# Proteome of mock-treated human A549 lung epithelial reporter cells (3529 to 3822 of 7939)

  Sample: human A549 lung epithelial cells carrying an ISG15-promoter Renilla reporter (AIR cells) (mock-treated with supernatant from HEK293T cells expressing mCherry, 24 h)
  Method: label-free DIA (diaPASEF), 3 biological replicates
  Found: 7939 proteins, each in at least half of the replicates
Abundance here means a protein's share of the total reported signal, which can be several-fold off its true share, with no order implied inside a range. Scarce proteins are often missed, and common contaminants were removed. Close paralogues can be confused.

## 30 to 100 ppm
gene name	protein
AACS	Acetoacetyl-CoA synthetase
ACP6	Lysophosphatidic acid phosphatase type 6
ACSF3	Malonate--CoA ligase ACSF3, mitochondrial
ACSM3	Acyl-coenzyme A synthetase ACSM3, mitochondrial
ADAM17	Disintegrin and metalloproteinase domain-containing protein 17
ADD3	Gamma-adducin
AGTRAP	Type-1 angiotensin II receptor-associated protein
AHCTF1	Protein ELYS
AIFM2	Ferroptosis suppressor protein 1
AKAP12	A-kinase anchor protein 12
AKAP17A	A-kinase anchor protein 17A
ALDH6A1	Methylmalonate-semialdehyde/malonate-semialdehyde dehydrogenase [acylating], mitochondrial
ALG5	Dolichyl-phosphate beta-glucosyltransferase
ANAPC4	Anaphase-promoting complex subunit 4
ANKRD28	Serine/threonine-protein phosphatase 6 regulatory ankyrin repeat subunit A
ANTKMT	Adenine nucleotide translocase lysine N-methyltransferase
ARAP1	Arf-GAP with Rho-GAP domain, ANK repeat and PH domain-containing protein 1
ARR3	Arrestin-C
ASRGL1	Isoaspartyl peptidase/L-asparaginase
ATP13A1	Endoplasmic reticulum transmembrane helix translocase
ATP6V1H	V-type proton ATPase subunit H
AURKAIP1	Small ribosomal subunit protein mS38
BANF1	Barrier-to-autointegration factor
BBX	HMG box transcription factor BBX
BCR	Breakpoint cluster region protein
BPHL	Serine hydrolase BPHL
BRMS1L	Breast cancer metastasis-suppressor 1-like protein
C2orf49	Ashwin
C2orf68	UPF0561 protein C2orf68
CAB39	Calcium-binding protein 39
CASP3	Caspase-3
CAV1	Caveolin-1
CBR4	3-oxoacyl-[acyl-carrier-protein] reductase
CCN1	CCN family member 1
CDC20	Cell division cycle protein 20 homolog
CDC73	Parafibromin
CDKAL1	Threonylcarbamoyladenosine tRNA methylthiotransferase
CENPB	Major centromere autoantigen B
CEP44	Centrosomal protein of 44 kDa
CERS6	Ceramide synthase 6
CHURC1	Protein Churchill
CKB	Creatine kinase B-type
CLK2	Dual specificity protein kinase CLK2
CLN3	Battenin
CLYBL	Citramalyl-CoA lyase, mitochondrial
CMTR1	Cap-specific mRNA (nucleoside-2'-O-)-methyltransferase 1
CNPY4	Protein canopy homolog 4
COG7	Conserved oligomeric Golgi complex subunit 7
COMMD6	COMM domain-containing protein 6
COQ5	2-methoxy-6-polyprenyl-1,4-benzoquinol methylase, mitochondrial
COQ8A	Atypical kinase COQ8A, mitochondrial
CORO2A	Coronin-2A
CPT2	Carnitine O-palmitoyltransferase 2, mitochondrial
CSNK1E	Casein kinase I isoform epsilon
CTSC	Dipeptidyl peptidase 1
CWC25	Pre-mRNA-splicing factor CWC25 homolog
CWC27	Spliceosome-associated protein CWC27 homolog
CYBA	Cytochrome b-245 light chain
CYBRD1	Plasma membrane ascorbate-dependent reductase CYBRD1
DCAF1	DDB1- and CUL4-associated factor 1
DCAF8	DDB1- and CUL4-associated factor 8
DCTD	Deoxycytidylate deaminase
DDX10	Probable ATP-dependent RNA helicase DDX10
DDX20	Probable ATP-dependent RNA helicase DDX20
DHX29	ATP-dependent RNA helicase DHX29
DHX37	Probable ATP-dependent RNA helicase DHX37
DHX38	Pre-mRNA-splicing factor ATP-dependent RNA helicase PRP16
DIDO1	Death-inducer obliterator 1
DLG1	Disks large homolog 1
DNAAF10	Dynein axonemal assembly factor 10
DNAJC17	DnaJ homolog subfamily C member 17
DPH2	2-(3-amino-3-carboxypropyl)histidine synthase subunit 2
DYNC2I2	Cytoplasmic dynein 2 intermediate chain 2
EHBP1L1	EH domain-binding protein 1-like protein 1
ELOC	Elongin-C
EPB41L4B	Band 4.1-like protein 4B
ERGIC3	Endoplasmic reticulum-Golgi intermediate compartment protein 3
EXOC4	Exocyst complex component 4
FAM136A	Protein FAM136A
FAM83G	Protein FAM83G
FAR1	Fatty acyl-CoA reductase 1
FBXO2	F-box only protein 2
FIBP	Acidic fibroblast growth factor intracellular-binding protein
FIG4	Polyphosphoinositide phosphatase
FOCAD	Focadhesin
FUCA2	Plasma alpha-L-fucosidase
GALNT11	Polypeptide N-acetylgalactosaminyltransferase 11
GLDC	Glycine dehydrogenase (decarboxylating), mitochondrial
GLRX	Glutaredoxin-1
GMPPA	Mannose-1-phosphate guanylyltransferase regulatory subunit alpha
GNB1L	Guanine nucleotide-binding protein subunit beta-like protein 1
GNL1	Guanine nucleotide-binding protein-like 1
GOPC	Golgi-associated PDZ and coiled-coil motif-containing protein
GOSR1	Golgi SNAP receptor complex member 1
GPATCH1	G patch domain-containing protein 1
GTF2H4	General transcription factor IIH subunit 4
H2AC21	Histone H2A type 2-B
HBS1L	HBS1-like protein
HDAC2	Histone deacetylase 2
HEATR3	HEAT repeat-containing protein 3
HECTD1	E3 ubiquitin-protein ligase HECTD1
HECTD3	E3 ubiquitin-protein ligase HECTD3
HEXIM2	Protein HEXIM2
HGH1	Protein HGH1 homolog
IFFO2	Intermediate filament family orphan 2
ILKAP	Integrin-linked kinase-associated serine/threonine phosphatase 2C
ING2	Inhibitor of growth protein 2
INSL4	Early placenta insulin-like peptide
INTS7	Integrator complex subunit 7
ISCA2	Iron-sulfur cluster assembly 2 homolog, mitochondrial
ISY1	Pre-mRNA-splicing factor ISY1 homolog
ITGA5	Integrin alpha-5
ITGB4	Integrin beta-4
ITPK1	Inositol-tetrakisphosphate 1-kinase
ITPR3	Inositol 1,4,5-trisphosphate-gated calcium channel ITPR3
KCTD1	BTB/POZ domain-containing protein KCTD1
KDM2B	Lysine-specific demethylase 2B
KHNYN	Protein KHNYN
KXD1	KxDL motif-containing protein 1
LNPEP	Leucyl-cystinyl aminopeptidase
LPCAT2	Lysophosphatidylcholine acyltransferase 2
LRATD2	Protein LRATD2
MACF1	Microtubule-actin cross-linking factor 1, isoforms 1/2/3/4/5
MACROD1	ADP-ribose glycohydrolase MACROD1
MAD1L1	Mitotic spindle assembly checkpoint protein MAD1
MAP7D1	MAP7 domain-containing protein 1
MED1	Mediator of RNA polymerase II transcription subunit 1
MED16	Mediator of RNA polymerase II transcription subunit 16
MED25	Mediator of RNA polymerase II transcription subunit 25
METAP1	Methionine aminopeptidase 1
MIA3	Transport and Golgi organization protein 1 homolog
MICOS13	MICOS complex subunit MIC13
MRPL10	Large ribosomal subunit protein uL10m
MRPL20	Large ribosomal subunit protein bL20m
MRPL27	Large ribosomal subunit protein bL27m
MRPS6	Small ribosomal subunit protein bS6m
MSH3	DNA mismatch repair protein Msh3
MTCH1	Mitochondrial carrier homolog 1
MTRR	Methionine synthase reductase
NCOR1	Nuclear receptor corepressor 1
NDUFAF5	Arginine-hydroxylase NDUFAF5, mitochondrial
NECAP1	Adaptin ear-binding coat-associated protein 1
NFATC2IP	NFATC2-interacting protein
NKRF	NF-kappa-B-repressing factor
NME6	Nucleoside diphosphate kinase 6
NMNAT1	Nicotinamide/nicotinic acid mononucleotide adenylyltransferase 1
NOM1	Nucleolar MIF4G domain-containing protein 1
NR5A2	Nuclear receptor subfamily 5 group A member 2
NSD2	Histone-lysine N-methyltransferase NSD2
NSUN4	5-cytosine rRNA methyltransferase NSUN4
NT5DC2	5'-nucleotidase domain-containing protein 2
NUB1	NEDD8 ultimate buster 1
NUCB2	Nucleobindin-2
NVL	Nuclear valosin-containing protein-like
NXT2	NTF2-related export protein 2
OPTN	Optineurin
ORC2	Origin recognition complex subunit 2
ORC4	Origin recognition complex subunit 4
OSBPL11	Oxysterol-binding protein-related protein 11
OXR1	Oxidation resistance protein 1
P2RX4	P2X purinoceptor 4
PARS2	Probable proline--tRNA ligase, mitochondrial
PARVA	Alpha-parvin
PDXP	Chronophin
PECR	Peroxisomal trans-2-enoyl-CoA reductase
PHAF1	Phagosome assembly factor 1
PHAX	Phosphorylated adapter RNA export protein
PHF14	PHD finger protein 14
PHF20L1	PHD finger protein 20-like protein 1
PHF23	PHD finger protein 23
PHYH	Phytanoyl-CoA dioxygenase, peroxisomal
PIAS2	E3 SUMO-protein ligase PIAS2
PIK3C2A	Phosphatidylinositol 4-phosphate 3-kinase C2 domain-containing subunit alpha
PIP4K2A	Phosphatidylinositol 5-phosphate 4-kinase type-2 alpha
PKD2	Polycystin-2
PLCG1	1-phosphatidylinositol 4,5-bisphosphate phosphodiesterase gamma-1
PLEKHA5	Pleckstrin homology domain-containing family A member 5
PLXNB2	Plexin-B2
PNKP	Bifunctional polynucleotide phosphatase/kinase
PNMA2	Paraneoplastic antigen Ma2
PNPT1	Polyribonucleotide nucleotidyltransferase 1, mitochondrial
POLG	DNA polymerase subunit gamma-1
POLR2L	DNA-directed RNA polymerases I, II, and III subunit RPABC5
POMGNT1	Protein O-linked-mannose beta-1,2-N-acetylglucosaminyltransferase 1
PPP4R1	Serine/threonine-protein phosphatase 4 regulatory subunit 1
PPP5C	Serine/threonine-protein phosphatase 5
PPT1	Palmitoyl-protein thioesterase 1
PQBP1	Polyglutamine-binding protein 1
PRADC1	Protease-associated domain-containing protein 1
PRKAR1B	cAMP-dependent protein kinase type I-beta regulatory subunit
PRORP	Mitochondrial ribonuclease P catalytic subunit
PRRC2C	Protein PRRC2C
PSEN2	Presenilin-2
PSMC3IP	Homologous-pairing protein 2 homolog
PSME4	Proteasome activator complex subunit 4
PTGR3	Prostaglandin reductase 3
PTPRA	Receptor-type tyrosine-protein phosphatase alpha
PWWP2A	PWWP domain-containing protein 2A
QPCTL	Glutaminyl-peptide cyclotransferase-like protein
RAB23	Ras-related protein Rab-23
RAB29	Ras-related protein Rab-7L1
RAB2B	Ras-related protein Rab-2B
RABEP1	Rab GTPase-binding effector protein 1
RAP1GDS1	Rap1 GTPase-GDP dissociation stimulator 1
RASA1	Ras GTPase-activating protein 1
RAVER1	Ribonucleoprotein PTB-binding 1
RCC1L	RCC1-like G exchanging factor-like protein
RETREG2	Reticulophagy regulator 2
RIMOC1	RAB7A-interacting MON1-CCZ1 complex subunit 1
RIPK2	Receptor-interacting serine/threonine-protein kinase 2
RNASEH1	Ribonuclease H1
RNF40	E3 ubiquitin-protein ligase BRE1B
RPA1	Replication protein A 70 kDa DNA-binding subunit
RPL28	Large ribosomal subunit protein eL28
RPP38	Ribonuclease P protein subunit p38
SAP18	Histone deacetylase complex subunit SAP18
SCAI	Protein SCAI
SCFD2	Sec1 family domain-containing protein 2
SEC23IP	SEC23-interacting protein
SEPHS2	Selenide, water dikinase 2
SFRP1	Secreted frizzled-related protein 1
SFXN2	Sideroflexin-2
SH2D4A	SH2 domain-containing protein 4A
SLC5A6	Sodium-dependent multivitamin transporter
SLU7	Pre-mRNA-splicing factor SLU7
SMARCC1	SWI/SNF complex subunit SMARCC1
SMARCD1	SWI/SNF-related matrix-associated actin-dependent regulator of chromatin subfamily D member 1
SMC5	Structural maintenance of chromosomes protein 5
SMC6	Structural maintenance of chromosomes protein 6
SMNDC1	Survival of motor neuron-related-splicing factor 30
SMYD3	Histone-lysine N-methyltransferase SMYD3
SNAP47	Synaptosomal-associated protein 47
SNX33	Sorting nexin-33
SNX4	Sorting nexin-4
SORBS3	Vinexin
SPART	Spartin
SRBD1	S1 RNA-binding domain-containing protein 1
SRFBP1	Serum response factor-binding protein 1
SRGAP1	SLIT-ROBO Rho GTPase-activating protein 1
STAG1	Cohesin subunit SA-1
STAU2	Double-stranded RNA-binding protein Staufen homolog 2
STX18	Syntaxin-18
STYX	Serine/threonine/tyrosine-interacting protein
SUFU	Suppressor of fused homolog
SUPT7L	STAGA complex 65 subunit gamma
SYNPO	Synaptopodin
TAF10	Transcription initiation factor TFIID subunit 10
TAX1BP1	Tax1-binding protein 1
TBC1D13	TBC1 domain family member 13
TBC1D9B	TBC1 domain family member 9B
TBPL1	TATA box-binding protein-like 1
TENT4B	Terminal nucleotidyltransferase 4B
TFIP11	Tuftelin-interacting protein 11
TGFBI	Transforming growth factor-beta-induced protein ig-h3
TGFBR1	TGF-beta receptor type-1
THSD4	Thrombospondin type-1 domain-containing protein 4
TIMM21	Mitochondrial import inner membrane translocase subunit Tim21
TLCD1	TLC domain-containing protein 1
TLCD4	TLC domain-containing protein 4
TMLHE	Trimethyllysine dioxygenase, mitochondrial
TRAPPC4	Trafficking protein particle complex subunit 4
TRNAU1AP	tRNA selenocysteine 1-associated protein 1
TTYH3	Protein tweety homolog 3
UBAP1	Ubiquitin-associated protein 1
UBE2O	(E3-independent) E2 ubiquitin-conjugating enzyme
UBE2T	Ubiquitin-conjugating enzyme E2 T
ULK3	Serine/threonine-protein kinase ULK3
UPF2	Regulator of nonsense transcripts 2
UPRT	Uracil phosphoribosyltransferase homolog
UTP20	Small subunit processome component 20 homolog
UTP3	Something about silencing protein 10
UTP6	U3 small nucleolar RNA-associated protein 6 homolog
UTRN	Utrophin
UXT	Protein UXT
VAC14	Protein VAC14 homolog
VMA22	Vacuolar ATPase assembly protein VMA22
VPS13C	Intermembrane lipid transfer protein VPS13C
VPS37A	Vacuolar protein sorting-associated protein 37A
VPS51	Vacuolar protein sorting-associated protein 51 homolog
VPS53	Vacuolar protein sorting-associated protein 53 homolog
VPS72	Vacuolar protein sorting-associated protein 72 homolog
WBP4	WW domain-binding protein 4
WDCP	WD repeat and coiled-coil-containing protein
WDR26	WD repeat-containing protein 26
WDR33	pre-mRNA 3' end processing protein WDR33
WDR45B	WD repeat domain phosphoinositide-interacting protein 3
XIAP	E3 ubiquitin-protein ligase XIAP
Y-FGCZCont00298	
YIPF4	Protein YIPF4
ZCCHC3	Zinc finger CCHC domain-containing protein 3
ZCCHC9	Zinc finger CCHC domain-containing protein 9
ZKSCAN1	Zinc finger protein with KRAB and SCAN domains 1
ZNF346	Zinc finger protein 346
ZNRD2	Protein ZNRD2